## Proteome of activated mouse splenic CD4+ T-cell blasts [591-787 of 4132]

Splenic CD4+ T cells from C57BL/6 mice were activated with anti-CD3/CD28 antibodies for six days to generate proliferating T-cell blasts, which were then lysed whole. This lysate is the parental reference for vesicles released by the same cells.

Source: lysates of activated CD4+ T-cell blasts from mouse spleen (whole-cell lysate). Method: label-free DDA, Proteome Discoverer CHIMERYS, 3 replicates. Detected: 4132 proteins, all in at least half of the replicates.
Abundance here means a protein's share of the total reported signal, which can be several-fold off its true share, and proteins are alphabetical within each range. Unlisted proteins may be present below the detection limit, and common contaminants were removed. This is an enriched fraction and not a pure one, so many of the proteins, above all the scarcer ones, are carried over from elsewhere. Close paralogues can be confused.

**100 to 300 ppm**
Aacs
Aars1
Acaca
Acin1
Acot7
Acsl4
Adam10
Ahcyl1
Ak2
Anapc1
Anxa11
Apex1
Arhgap1
Arhgap45
Asap2
Atp1b3
Baz1b
Bin2
Blmh
Btf3
Bzw2
C1qbp
Cab39
Calm2
Capn1
Casp8
Cdc5l
Coro7
Cpsf2
Csk
Csnk2a1
Cyfip2
Dctn1
Ddx17
Ddx18
Ddx27
Ddx46
Dld
Dnaja1
Dnajc7
Dnm2
Eif3g
Eif3i
Eif4e
Eif4g2
Eif5
Eml4
Ero1a
Etfb
Farsa
Fen1
Fkbp3
Flii
Fyn
G6pdx
Galk1
Glrx3
Gna13
Grap2
Gsn
Hadhb
Hat1
Hcfc1
Hdac2
Hdlbp
Hnrnpll
Hnrnpul1
Hsd17b12
Hsd17b4
Hsph1
Idh3a
Idi1
Ikzf1
Ilf2
Ilf3
Ipo7
Iqgap2
Isy1
Itgav
Kcnab2
Khdrbs1
Larp1
Lck
Lcp2
Lnpep
Lonp1
Lsp1
Mad2l1
Magoh
Map2k1
Msh2
Msh6
Mtap
Myl12b
Nans
Napa
Nat10
Ndufs1
Nolc1
Npepps
Nudt21
Nup153
Nup93
Oat
Ogdh
Ola1
Otub1
Oxct1
Pafah1b1
Pc
Pdcd11
Pdha1
Pds5a
Pfkl
Pgm1
Pola2
Pold1
Ppp1r7
Ppp2cb
Prmt5
Prpf4
Prr11
Psmb4
Psmc4
Psmd12
Psmd7
Psmd8
Psme3
Ptbp3
Ptpn1
Pygb
Qars1
Rab14
Rab5c
Rad51
Ranbp1
Rbbp4
Rbm25
Rbm3
Rbm34
Rcc1
Rhog
Rnf40
Rnh1
Rpl29
Rpl36a
Rplp1
Rps27
Rps6ka3
Rrm2
RTRAF
Sdhb
Sf3a3
Sh3bp1
Shmt1
Smarca4
Smarcc1
Snrnp70
Snrpa
Snu13
Snx2
Srrt
Srsf3
Srsf5
Stmn1
Suclg1
Suclg2
Sugt1
Sumo2
Supt5h
Tap2
Tecr
Thumpd1
Tmed10
Tuba1a
Tufm
Txnl1
Txnrd1
Ube2i
Ube2l3
Ube2v2
Uchl5
Uhrf1
Uqcrc1
Usp14
Usp5
Usp7
Vasp
Vav1
Vrk1
Wars1
Wdr12
Wdr43
Xpo5
Yars1
Ybx1
Zap70